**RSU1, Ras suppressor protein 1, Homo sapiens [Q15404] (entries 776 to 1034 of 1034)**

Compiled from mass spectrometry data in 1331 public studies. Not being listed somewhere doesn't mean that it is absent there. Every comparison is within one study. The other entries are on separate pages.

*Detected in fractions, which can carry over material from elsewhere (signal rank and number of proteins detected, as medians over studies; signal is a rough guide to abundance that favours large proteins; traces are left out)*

iPSC-derived cardiac fibroblast matrix, decellularized extracellular matrix [#300 of 5700 (1 study)]
brain microvessels, microvessels [#160 of 1600 (1 study)]
brain microvascular endothelial cells, extracellular vesicles [#190 of 2200 (2 studies, 170 to 200)]
C91/PL cells, virions (Homo sapiens with Human T-lymphotropic virus 1) [#200 of 2100 (1 study)]
blood plasma, extracellular vesicles [#140 of 930 (9 studies, middle half 81 to 150)]
blood plasma, depleted of abundant proteins [#250 of 2600 (4 studies, 51 to 450)]
adipose-derived mesenchymal stromal cells, culture medium [#390 of 3700 (2 studies, 180 to 600)]
foreskin fibroblasts, cytoplasm [#500 of 5900 (1 study)]
fibroblasts, organelles [#530 of 6700 (1 study)]
MDA-MB-231 cells, exosomes [#150 of 530 (1 study)]
fibroblasts, organelles (Homo sapiens with Murine respirovirus) [#540 of 6700 (1 study)]
LAPC-4 cells, extracellular vesicles [#510 of 5600 (1 study)]
engineered vascular tissue, soluble extract [#670 of 8100 (1 study)]
HIPEC cells, extracellular vesicles (Homo sapiens with Human betaherpesvirus 5) [#370 of 2300 (1 study)]
engineered vascular tissue, ECM-enriched extract (guanidine) [#690 of 7800 (1 study)]
aorta, anion exchange late peak [#280 of 1200 (1 study)]
HUVEC, culture medium [#450 of 3100 (1 study)]
lung, soluble fraction [#390 of 2300 (1 study)]
IMR-90 cells, soluble fraction [#690 of 7100 (1 study)]
myotubes, culture medium [#410 of 2500 (1 study)]
bone marrow, extracellular vesicles [#260 of 950 (1 study)]
stem cells from human exfoliated deciduous teeth, culture medium [#390 of 2100 (1 study)]
glioblastoma cells, culture medium [#430 of 2400 (1 study)]
HIPEC cells, extracellular vesicles [#420 of 2200 (1 study)]
MHCC97L cells, extracellular vesicles [#350 of 1500 (1 study)]
neutrophils, cytosol [#360 of 1500 (1 study)]
pancreatic stellate cells, culture medium [#440 of 2100 (1 study)]
iPSC-derived astrocytes, culture medium [#550 of 3100 (1 study)]
fibroblasts, nucleus (Homo sapiens with Murine respirovirus) [#800 of 6600 (1 study)]
fibroblasts, nucleus [#820 of 6600 (1 study)]
HPDE cells, culture medium [#450 of 2000 (1 study)]
aorta, whole extract [#360 of 1200 (1 study)]
skin, cellular extract [#410 of 1500 (1 study)]
iPSC-derived astrocytes, extracellular vesicles [#650 of 3600 (1 study)]
adipocytes, culture medium [#440 of 1600 (1 study)]
THP-1 cells, culture medium [#490 of 2000 (1 study)]
3D bone model, culture medium [#520 of 2300 (1 study)]
MHCCLM3 cells, extracellular vesicles [#430 of 1500 (1 study)]
dental pulp stem cells, culture medium [#540 of 2300 (1 study)]
MOLM-14 cells, extracellular vesicles [#610 of 2800 (1 study)]
SW480 cells, culture medium [#820 of 5100 (1 study)]
neuroblastoma xenograft, plasma membrane [#670 of 3300 (1 study)]
MIA PaCa-2 cells, soluble fraction [#540 of 2000 (1 study)]
WI-26 fibroblasts, culture medium [#550 of 2000 (1 study)]
MDA-MB-231 cells, extracellular vesicles [#560 of 2000 (1 study)]
aorta, heparin cation exchange peak [#550 of 1900 (1 study)]
MDA-MB-231 cells, culture medium [#640 of 2500 (2 studies, 430 to 860)]
bone marrow mesenchymal stromal cells, culture medium [#570 of 1900 (1 study)]
amniotic fluid, extracellular vesicles [#800 of 3400 (1 study)]
KE-37 cells, centrosomes [#780 of 3000 (1 study)]
PANC-1 cells, extracellular vesicles [#720 of 2500 (1 study)]
glioblastoma cells, mitochondria-associated membranes [#1300 of 7500 (1 study)]
iPSC-derived astrocytes, extracellular vesicles (Homo sapiens with JC polyomavirus) [#900 of 3600 (1 study)]
virions (Human betaherpesvirus 5 with Homo sapiens) [#790 of 2800 (1 study)]
fibroblasts, cytosol [#1200 of 6100 (1 study)]
liver, low-speed pellet [#940 of 3600 (1 study)]
LS1034 cells, culture medium [#1200 of 5700 (1 study)]
lung cancer cell lines, culture medium [#1000 of 4100 (1 study)]
ASC52telo cells, extracellular vesicles [#990 of 3700 (1 study)]
fibroblasts, cytosol (Homo sapiens with Murine respirovirus) [#1200 of 5900 (1 study)]
HEK293F cells, cytoplasm [#1300 of 5700 (1 study)]
PC-3 cells, extracellular vesicles [#1000 of 3600 (1 study)]
BLaER1 cells, chromatin [#1200 of 4800 (1 study)]
pancreatic cancer cell lines, culture medium [#1100 of 4100 (1 study)]
K562 cells, lysosomal insoluble fraction [#1100 of 3600 (1 study)]
cancer-associated fibroblasts, culture medium [#1200 of 4100 (1 study)]
naive pluripotent stem cells, chromatin [#1400 of 5600 (1 study)]
HCT116 cells, nucleus [#1300 of 4700 (1 study)]
MDA-MB-231 cells, nucleus [#1300 of 4600 (1 study)]

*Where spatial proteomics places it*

plasma membrane [MRC-5 cells, HFFF2 cells, fibroblasts, HEK293 cells]
cytosol [NCI-H1975 cells, SGBS adipocytes, THP-1 cells]
cytoplasm [MRC-5 cells, fibroblasts]

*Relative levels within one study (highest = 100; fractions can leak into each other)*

thyroid cancer cells 100, kidney cancer cell lines 87, central nervous system cancer cell lines 58, pleura cancer cell lines 56, down to biliary tract cancer cell lines 23
HCC1143 cells 100, MDA-MB-157 cells 58, HCC38 cells 55, BT-20 cells 46, down to T47D cells 24
HCC2157 cells 100, BT-549 cells 85, MDA-MB-468 cells 69, HCC1599 cells 64, down to MDA-MB-453 cells 52
neural progenitor cells 100, induced pluripotent stem cells 77, cortical neurons 24
liver sinusoidal endothelial cells 100, hepatic stellate cells 87, Kupffer cells 64, hepatocytes 4
foreskin fibroblasts 100, induced pluripotent stem cells 44, embryoid bodies 38
induced pluripotent stem cells 100, RKO cells 53, HT-29 cells 44
foreskin fibroblasts 100, embryoid bodies 47, embryonic stem cells 45
foreskin fibroblasts 100, embryoid bodies 79, embryonic stem cells 55
subcutis 100, dermis 35, epidermis 19, stratum corneum 16
HEL92.1.7 cells 100, SET-2 cells 81, ME-1 cells 65, UT-7 cells 46, down to HL-60 cells 11
RPMI-7951 cells 100, SK-MEL-1 cells 47, G-361 cells 33, SH-4 cells 30, down to SK-MEL-3 cells 25
foreskin fibroblasts 100, embryonic stem cells 45, 2102Ep cells 39
iPSC-derived endothelial cells 100, HUVEC 65, induced pluripotent stem cells 11
fractions of trophectoderm stem cells: extracellular vesicles 100, whole 49, nanovesicles 31
SK-N-AS cells 100, HEK293T cells 94, Jurkat cells 77, CAL-33 cells 48
adipocytes 100, white adipose tissue 39, stromal vascular fraction 21
RPE1 cells 100, U2OS cells 57, HEK293T cells 49, HCT116 cells 32
SNU-387 cells 100, HLE cells 43, HLF cells 42, PLC/PRF/5 cells 36, down to HepG2 cells 19
NCI-H2030 cells 100, MCF7 cells 51, Jurkat cells 46, LPS141 cells 39, down to K562 cells 8
SW1990 cells 100, PANC-1 cells 93, AsPC-1 cells 83, MIA PaCa-2 cells 70, down to Panc 10.05 cells 24
SNU-387 cells 100, HLE cells 44, HLF cells 43, PLC/PRF/5 cells 37, down to HepG2 cells 19
NCI-H23 cells culture medium 100, NCI-H1437 cells culture medium 48, NCI-H1975 cells culture medium 40
GIN28 cells 100, GIN8 cells 50, astrocytes 35, GIN31 cells 35
pancreatic stellate cells 100, PANC-1 and stellate cell co-culture 34, PANC-1 cells 26
pancreatic stellate cells 100, PANC-1 and stellate cell co-culture 50, PANC-1 cells 45
A2780 cells 100, SK-OV-3 cells 57, KURAMOCHI cells 41, ES-2 cells 29, down to NIH:OVCAR-3 cells 4
gastric tumor stroma 100, gastric tumor tissue immune cells 20, gastric tumor tissue 12
MOLM-16 cells 100, NOMO-1 cells 48, K562 cells 39
BT-549 cells 100, MDA-MB-231 cells 75, MCF10A cells 44
fractions of aorta: anion exchange late peak 100, whole extract 68, heparin cation exchange peak 30
fractions of MDA-MB-231 cells: large extracellular vesicles 100, motile vesicles 47, small extracellular vesicles 47, blebbisomes 40

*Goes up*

human ASC/TERT1 adipose-derived mesenchymal stem cells carrying an empty vector | osteogenic induction for 14 days vs growth medium (day 0), mock control cells | 1.8-fold (n=3)
human ASC/TERT1 adipose-derived mesenchymal stem cells carrying a control shRNA vector | osteogenic induction for 14 days vs growth medium (day 0), control shRNA cells | 1.7-fold (n=3)
primary B cells isolated from human peripheral blood and cultured | EBV infection (4 days) vs uninfected | 1.3-fold (n=3)
chromatin fraction of human BLaER1 cells | 24 h after induction vs uninduced, both DMSO vehicle | 2-fold (n=3)
blood plasma fractions of elderly patients after depletion of abundant proteins | activated platelet-rich plasma vs platelet-poor plasma | 2.6-fold (n=32)
blood plasma from adult humans | pulmonary arterial hypertension vs healthy control | 1.8-fold (n=76)
human BT-549 breast cancer cells vs human MCF-10A breast epithelial cells | BT-549 triple-negative breast cancer cells vs non-tumorigenic MCF-10A cells | 2.3-fold (n=9)
human Caco-2 cells | TNFa-mix vs untreated | 1.6-fold (n=6)
human Calu-3 cells | SARS-CoV-2 infection (24 h) vs mock | 1.6-fold (n=3)
engineered cardiac microtissues from human embryonic stem cell-derived cardiomyocytes and fibroblasts | hESC-macrophage engraftment vs no macrophages, day 3 | 1.7-fold (n=7)
cerebrospinal fluid from human patients | subarachnoid hemorrhage vs control | 3.2-fold (n=4)
primary chronic lymphocytic leukemia B cells from peripheral blood of patients, cultured ex vivo | 96 h after BCR stimulation vs before stimulation | 1.6-fold (n=6)
colorectal carcinoma tissue vs colorectal adenoma tissue | colorectal cancer vs adenoma | 1.8-fold (n=30)
conditioned basal media from primary human coronary artery smooth muscle cells | L37AY40A mutant anastellin (30 µM, 24 h) vs untreated | 2.3-fold (n=3)
embryoid bodies differentiated from human HS980 embryonic stem cells vs human HS980 embryonic stem cells | embryoid body differentiation vs undifferentiated stem cells | 1.4-fold (n=3)
human HCT116 colorectal cancer cells | CSC-enriched spheroids in serum-free 3D culture vs adherent parental cells in serum-containing medium | quantified only in CSC spheroids (n=3)
human HEK293 cells | MRPS27 knockout vs wild type | 1.7-fold (n=4)
human HEK293T cells | 10-fold excess cysteine vs complete medium (24 h) | 1.6-fold (n=4)
human HEK293T cells | MG132 vs DMSO in cysteine-free medium | 2.7-fold (n=4)
human iPSC-derived cardiomyocytes | day 60 vs day 5 of maturation, cTnC D65A mutant | 3.3-fold (n=3)
human iPSC-derived endothelial cells vs human induced pluripotent stem cells | iPSC-derived endothelial cells (day 21) vs undifferentiated iPSCs | 7.3-fold (n=3)
human induced pluripotent stem cells differentiated into keratinocytes in culture | passage 0 vs day 17 of differentiation | 1.5-fold (n=5)
human Jurkat T cells | activation for 6 h vs unstimulated | 2.3-fold (n=3)
human Jurkat T cells | activation for 18 h vs unstimulated | 1.5-fold (n=3)
RIPA-soluble protein fraction of human liver tissue | severe alcohol-related hepatitis vs healthy liver | 1.7-fold (n=11)
RIPA-soluble protein fraction of human liver tissue | alcohol-related cirrhosis vs healthy liver | 1.7-fold (n=11)
human LM3 hepatocellular carcinoma cells | MALAT1 knockdown vs negative control | 2.8-fold (n=3)
human MCF10A cells | TGF-β1 (10 days) vs untreated | 1.8-fold (n=2)
human MDA-MB-231 breast cancer cells vs human MCF-10A breast epithelial cells | MDA-MB-231 triple-negative breast cancer cells vs non-tumorigenic MCF-10A cells | 1.7-fold (n=9)
formalin-fixed paraffin-embedded pancreas tissue from people | pancreatic ductal adenocarcinoma vs normal | 1.8-fold (n=9)
human ReNcell neural stem cells differentiated into neurons | day 18 vs day 0 of neuronal induction, 2D culture | 1.7-fold (n=2)
human induced pluripotent stem cell-derived retinal pigment epithelium monolayers | 48 h after enzymatic dissociation vs undissociated monolayer | 1.4-fold (n=3)
human SH-SY5Y neuroblastoma cells | FT671 vs DMSO, undifferentiated | 1.7-fold (n=3)
formalin-fixed paraffin-embedded soft tissue sarcoma tumours from patients | leiomyosarcoma vs undifferentiated pleomorphic sarcoma | 2.5-fold (n=10)
laser-microdissected grey matter of temporal cortex from human post-mortem brain | semantic dementia vs non-demented controls | 1.8-fold (n=22)
post-mortem middle temporal lobe grey matter from human donors | early-onset Alzheimer's disease vs age-matched cognitively unimpaired younger controls | 1.6-fold (n=11)
culture supernatant of human THP-1 cells | TNF plus cycloheximide (24 h) vs before treatment | 1.6-fold (n=4)

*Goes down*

adrenal gland tissue from children | adrenocortical tumour vs normal adrenal tissue | 2.3-fold (n=32)
primary human brain astrocytes cultured from healthy cortical tissue | HIV-1 and SARS-CoV-2 co-infection vs mock | 1.4-fold (n=3)
large extracellular vesicles isolated from blood plasma of healthy adults | 7 days storage vs immediate processing, citrate tube | 2.4-fold (n=3)
human carotid artery tissue | complicated lesion vs atheromatous plaque | quantified only in Atheroma (n=5)
brain microvessels isolated from post-mortem human cortex | development group (neonates and infants) vs children and adults | 2.3-fold (n=10)
human cerebral organoids derived from stem cells | day 43 vs day 0 of differentiation | 1.6-fold (n=4)
human cerebral organoids derived from stem cells | day 70 vs day 0 of differentiation | 1.5-fold (n=4)
human cerebral organoids derived from stem cells | day 120 vs day 0 of differentiation | 1.4-fold (n=4)
formalin-fixed paraffin-embedded tissue from colorectal cancer patients | primary colorectal cancer tumour vs normal colon tissue | 1.9-fold (n=16)
cortical neurons differentiated from human induced pluripotent stem cells vs neural progenitor cells differentiated from human induced pluripotent stem cells | neurons vs neural progenitor cells | 4.1-fold (n=6)
10-week cortical organoids differentiated from human induced pluripotent stem cells vs human induced pluripotent stem cells (UCLiOO017-A-1 line) | cortical organoids (IDMA medium) vs undifferentiated iPSCs | 3.8-fold (n=3)
10-week cortical organoids differentiated from human induced pluripotent stem cells vs human induced pluripotent stem cells (UCLiOO017-A-1 line) | cortical organoids (BrainPhys medium) vs undifferentiated iPSCs | 4.5-fold (n=3)
human neural stem cells differentiated in culture for 14 days vs human neural stem cells in culture | 14 days of differentiation (PBS) vs undifferentiated | 2.1-fold (n=3)
human neocortex-derived neuroepithelial stem cell cultures | 120 days of differentiation vs undifferentiated stem cells | 3.5-fold (n=2)
human HFF-1 foreskin fibroblasts | HCMV infection (72 h) vs mock, in wild-type cells | 1.6-fold (n=4)
human HFF-1 foreskin fibroblasts | HCMV infection (72 h) vs mock, in ZAP knockout cells | 1.5-fold (n=4)
human imBMEP-A immortalized bone marrow erythroid progenitor cells | day 7 vs day 0 of differentiation | 3.5-fold (n=8)
proliferative early-passage human IMR90 lung fibroblasts | DMAG-17 (3 days) vs untreated | 1.6-fold (n=3)
H9 human embryonic stem cells differentiating into induced neurons by NGN2 induction | day 4 vs day 0 of neuronal differentiation | 1.4-fold (n=2)
H9 human embryonic stem cells differentiating into induced neurons by NGN2 induction | day 6 vs day 0 of neuronal differentiation | 1.6-fold (n=2)
H9 human embryonic stem cells differentiating into induced neurons by NGN2 induction | day 8 vs day 0 of neuronal differentiation | 1.4-fold (n=2)
H9 human embryonic stem cells differentiating into induced neurons by NGN2 induction | day 10 vs day 0 of neuronal differentiation | 1.4-fold (n=2)
H9 human embryonic stem cells differentiating into induced neurons by NGN2 induction | day 12 vs day 0 of neuronal differentiation | 1.5-fold (n=2)
human iPSC-derived NGN2-induced glial-free excitatory neurons (igNeurons) differentiated from iPSCs | 9 days of differentiation vs undifferentiated iPSCs | 2.3-fold (n=3)
human iPSC-derived cells carrying doxycycline-inducible NGN2, cultured feeder-free | day 7 of neuronal induction vs undifferentiated iPSCs | 2.3-fold (n=3)
human iPSC-derived cells carrying doxycycline-inducible NGN2, cultured feeder-free | day 14 of neuronal induction vs undifferentiated iPSCs | 2.5-fold (n=3)
human induced pluripotent stem cells 201B7 vs human dermal fibroblasts HDF1388 in culture | iPSC 201B7 vs parental dermal fibroblasts | 2.5-fold (n=3)
infrarenal abdominal aorta tissue from human adults | aneurysm tissue without thrombus vs control aorta | 4.6-fold (n=5)
human KOLF2.1J iPSCs differentiated into neurons in culture | day 3 of neuronal differentiation vs undifferentiated iPSCs | 1.8-fold (n=5)
human KOLF2.1J iPSCs differentiated into neurons in culture | day 7 of neuronal differentiation vs undifferentiated iPSCs | 3.1-fold (n=5)
human KOLF2.1J iPSCs differentiated into neurons in culture | day 10 of neuronal differentiation vs undifferentiated iPSCs | 2.3-fold (n=5)
human KOLF2.1J iPSCs differentiated into neurons in culture | day 14 of neuronal differentiation vs undifferentiated iPSCs | 2.6-fold (n=5); this study has 2 more such comparisons
human NGN3-inducible iPSC-derived neurons (NGN3m line) differentiated in culture | day 3 vs day 0 of doxycycline-induced NGN3 differentiation | 1.9-fold (n=3)
human NGN3-inducible iPSC-derived neurons (NGN3m line) differentiated in culture | day 5 vs day 0 of doxycycline-induced NGN3 differentiation | 1.8-fold (n=3)
human Ff-I01 iPSCs differentiated into hepatocyte-like cells in 2D culture | day 7 of differentiation vs day 0 iPSCs | 2-fold (n=3)
human Ff-I01 iPSCs differentiated into hepatocyte-like cells in 2D culture | day 9 of differentiation vs day 0 iPSCs | 1.6-fold (n=3)
human Ff-I01 iPSCs differentiated into hepatocyte-like cells in 2D culture | day 11 of differentiation vs day 0 iPSCs | 2-fold (n=3)
human Ff-I01 iPSCs differentiated into hepatocyte-like cells in 2D culture | day 13 of differentiation vs day 0 iPSCs | 1.6-fold (n=3)
human Ff-I01 iPSCs differentiated into hepatocyte-like cells in 2D culture | day 17 of differentiation vs day 0 iPSCs | 2.2-fold (n=2)
human K029A melanoma cells | chronic BRAF-inhibitor resistant vs parental, both DMSO-treated | 1.3-fold (n=3)
adjacent non-tumour kidney tissue from patients with chromophobe renal cell carcinoma | chromophobe renal cell carcinoma tumour vs adjacent healthy kidney tissue | 2.2-fold (n=10)
fresh-frozen tumour tissue from patients with liver or bile duct cancers | hepatocellular carcinoma vs intrahepatic cholangiocarcinoma on normal liver | 2.1-fold (n=6)
human LUHMES cells differentiated towards neurons in culture | day 15 of differentiation vs day 0, wild type | 2.1-fold (n=3)
lung tissue of non-small cell lung cancer patients | lung tumor vs normal tumor-adjacent tissue | 2-fold (n=25)
human MCF-7 breast cancer cells FACS-sorted from 3D spheroids | co-culture with neural progenitor cells vs spheroids alone | 1.4-fold (n=4)
human iPSC-derived patterned motor neurons | differentiation time point 10 vs time point 1 | 3.5-fold (n=2)
3D neural stem cell spheroids derived from human SBAD2 iPSCs by neural induction vs human SBAD2 induced pluripotent stem cells | day 21 neural stem cells vs day 0 iPSCs | quantified only in hiPSC D0 (n=5)
prostate tissue from men after radical prostatectomy | prostate cancer (all five grades pooled) vs benign prostatic hyperplasia | 1.7-fold (n=5)
human ReNcell neural stem cells differentiated into neurons | day 18 vs day 0 of neuronal induction, 3D culture | 1.4-fold (n=2)
human RKO colon carcinoma cells | vemurafenib-resistant vs vemurafenib-sensitive parental cells | 1.6-fold (n=7)
human SH-SY5Y neuroblastoma cells | differentiated vs undifferentiated, wild type | 1.6-fold (n=3)
sonicate fluid from arthroplasty components removed at revision surgery from people | periprosthetic joint infection vs non-infectious arthroplasty failure | 2.3-fold (n=24)
patient-derived SU-DIPGXIII diffuse midline glioma cells | FB23-2 (8 µM, 24 h) vs DMSO | 1.8-fold (n=3)
human SW620 colorectal cancer cells | oxaliplatin vs untreated, both with scramble siRNA | quantified only in siScramble (n=3)
human U251 glioblastoma cells under continuous temozolomide treatment | temozolomide for 6 days vs untreated | 1.7-fold (n=5)
human U251 glioblastoma cells under continuous temozolomide treatment | temozolomide for 10 days vs untreated | 1.7-fold (n=5)

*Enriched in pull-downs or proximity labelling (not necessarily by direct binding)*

streptavidin pull-downs of biotinylated proteins from human cells with doxycycline-inducible TurboID fusions | RAF1 catalytic domain-TurboID vs GFP-TurboID, both in full medium | 2.8-fold (n=3)
streptavidin pull-downs of biotinylated proteins from human cells with doxycycline-inducible TurboID fusions | RAF1 catalytic domain-TurboID vs GFP-TurboID, both amino acid starved for 30 min | 2.7-fold (n=3)
streptavidin pull-downs of BN2-labeled proteins from human cells with doxycycline-inducible APEX2-ILK | APEX2-ILK induced vs not induced | 45-fold (n=3)
anti-FLAG pull-downs from human HCT116 colon cancer cells | FLAG-MAPK1 pull-down vs empty vector pull-down | 14-fold (n=6)
anti-HA immunoprecipitates from human HEK293 cells stably expressing GFP or HA-tagged mouse iRhom2 | wild-type iRhom2-3xHA pull-down vs GFP control | 2.1-fold (n=3)
anti-GFP pull-downs from human HEK293 cells | GFP-NRBP1 pull-down vs wild-type cells (no GFP), both treated with 0.5 M sorbitol for 30 min | 2.1-fold (n=5, technical repeats)
streptavidin pull-downs of biotinylated proteins from human HEK293T cells | APEX2-HspB2 with equimolar HspB3 vs APEX2-NLS control | quantified only in HspB2 + HspB3 equimolar (n=2)
Virotrap particle anti-FLAG pull-downs from human HEK293T cells | PXN full-length pull-down vs eDHFR control | 2.8-fold (n=3)
Virotrap particle anti-FLAG pull-downs from human HEK293T cells | PXN N-terminal proteoform pull-down vs eDHFR control | 3.7-fold (n=3)
streptavidin-bead pull-downs from human HEK293T cell lysate | nucleosome pull-down vs empty beads | quantified only in nucleosome (n=3)
streptavidin-bead pull-downs from human HEK293T cell lysate | chromatosome (unmodified H1.2) pull-down vs empty beads | quantified only in chromatosome unmodified (n=3)
anti-Flag pull-downs from human HEK293T cells | Flag-p62 pull-down vs empty vector pull-down | 25-fold (n=3)
streptavidin pull-downs of biotinylated proteins from SGTA-knockout human HepG2 cells expressing BioID2 fusions | wild-type SGTA-BioID2 vs Myc-BioID2 | 2.4-fold (n=3)
anti-FLAG pull-downs from human HKE3 colon cancer cells | FLAG-MAPK1 pull-down vs empty vector pull-down | 5.1-fold (n=6)
anti-FLAG pull-downs from human Huh7 cells | ATG7(2) pull-down vs empty vector pull-down | quantified only in ATG7(2) bait (n=3)
StcE E447D mucin pull-downs from human OVCAR-3 ovarian cancer cell lysate vs human OVCAR-3 ovarian cancer cell lysate | StcE E447D pull-down vs unenriched lysate | 11-fold (n=3)

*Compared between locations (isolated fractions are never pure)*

Homo sapiens | embryonal carcinoma cells vs foreskin fibroblasts | 2.3-fold lower (n=3)
Homo sapiens A549 cells | late vs early endosomes, infected without amphotericin B | 1.8-fold lower (n=3)
Homo sapiens | primary adipocytes vs stromal vascular fraction | 4.7-fold higher (n=7)
extracellular vesicles isolated by density gradient from postmortem brain tissue of individuals with Alzheimer's disease | density fraction 4 (endo-lysosomal-enriched EVs) vs fraction 1 (plasma membrane-enriched EVs) | 1.9-fold lower (n=8)
archival FFPE triple-negative breast cancer tissue, laser-microdissected cellular neighborhoods | immune-enriched vs tumor-enriched cellular neighborhood | 1.7-fold higher (n=4)
Homo sapiens | cancer-associated fibroblasts vs cancer cell lines | 2.8-fold higher (n=3)
Homo sapiens cardiac progenitor cells extracellular vesicles | P3 subpopulation vs unfractionated bulk sEVs | 1.9-fold higher (n=4)
Homo sapiens CD4+ T cells | nucleus vs cytosol, resting cells | 3.4-fold lower (n=3)
Homo sapiens CD4+ T cells | membrane/organelle fraction vs cytosol, resting cells | 2.6-fold lower (n=3)
cortical brain tissue of healthy adult humans | isolated cerebral vessels vs bulk cortical tissue | 5.9-fold higher (n=4)
Homo sapiens | cultured fibroblasts vs cultured keratinocytes | 2.3-fold higher (n=5)
Homo sapiens | embryonic stem cells vs foreskin fibroblasts | 2.2-fold lower (n=3)
laser-capture microdissected formalin-fixed lung tissue from humans | epithelium overlying fibroblastic foci vs IPF alveoli | 2.3-fold lower (n=11)
laser-capture microdissected formalin-fixed lung tissue from humans | fibroblastic foci vs IPF alveoli | 2-fold higher (n=12)
Homo sapiens | fibroblasts vs iPSCs | 2.2-fold higher (n=3)
Homo sapiens | foreskin fibroblasts vs H9 embryonic stem cells | 2.2-fold higher (n=3)
Homo sapiens | foreskin fibroblasts vs HS980 embryonic stem cells | 1.8-fold higher (n=3)
Homo sapiens foreskin fibroblasts | nuclear vs cytoplasmic fraction, mock-infected | 7.6-fold lower (n=3)
Homo sapiens | tumor cell regions vs cancer-associated fibroblast regions | 8.4-fold lower (n=3)
Homo sapiens HEK293F cells | nuclear fraction vs cytoplasmic fraction | 2.5-fold lower (n=4)
human HEK293T cells expressing cleavable epitope-tagged SEC61b | microsomes vs cell lysate | 1.3-fold lower (n=3)
Homo sapiens | hepatic stellate cells vs hepatocytes | 22-fold higher (n=3)
Homo sapiens | HepG2 cells vs PH5CH hepatocytes | 1.8-fold lower (n=3)
Homo sapiens | HT-29 cells vs iPSCs | 2.2-fold lower (n=3)
Homo sapiens | HUVECs vs iPSCs | 5.3-fold higher (n=3)
Homo sapiens | hiPS cells vs HEK293 cells, both carrying inducible KRAB-dCas9 | 1.9-fold higher (n=3)
Homo sapiens iPSC-derived cortical neurons | neurites vs somata, wild-type ZNF804A | 1.6-fold higher (n=5)
extracellular vesicles from conditioned medium of human Jurkat cells | 100,000 g pellet vs 10,000 g pellet | 2.1-fold higher (n=3)
Homo sapiens | KURAMOCHI vs OVSAHO cells | 2.2-fold higher (n=6)
Homo sapiens | KURAMOCHI vs NIHOVCAR3 cells | 8.9-fold higher (n=6)
Homo sapiens | KURAMOCHI vs CAOV3 cells | 1.6-fold higher (n=6)
Homo sapiens | liver sinusoidal endothelial cells vs hepatocytes | 19-fold higher (n=3)
serum-free conditioned medium of human MRC5 lung fibroblasts | extracellular vesicle fraction vs soluble factor fraction | 2.9-fold higher (n=5)
Homo sapiens | hSYN1::dTomato+ neurons vs SOX2::EGFP+ progenitors at day 40 | 1.8-fold lower (n=3)
Homo sapiens | hSYN1::dTomato+ neurons vs SOX2::EGFP+ progenitors at day 60 | 1.6-fold lower (n=3)
Homo sapiens | islets vs exocrine tissue, non-pregnant | 1.5-fold lower (n=6)
Homo sapiens | stroma vs tumor epithelium | 4-fold higher (n=15)
Homo sapiens | RKO cells vs iPSCs | 1.9-fold lower (n=3)
human SW480 colorectal cancer cells | small extracellular vesicles vs cell lysate | 5.2-fold higher (n=3)
human SW480 colorectal cancer cells | large extracellular vesicles vs cell lysate | 3.8-fold higher (n=3)
human SW620 colorectal cancer cells | small extracellular vesicles vs cell lysate | 10-fold higher (n=3)
human SW620 colorectal cancer cells | large extracellular vesicles vs cell lysate | 8.2-fold higher (n=3)
human SW620 colorectal cancer cells | small membrane-bound remnants vs cell lysate | 3-fold higher (n=3)
Homo sapiens | fibroblast-like synoviocytes vs mesenchymal stromal cells | 1.5-fold lower (n=5)
Homo sapiens trophectoderm stem cells | extracellular vesicles vs whole cell lysate | 2.1-fold higher (n=6)
Homo sapiens | whole adipose tissue vs stromal vascular fraction | 1.9-fold higher (n=7)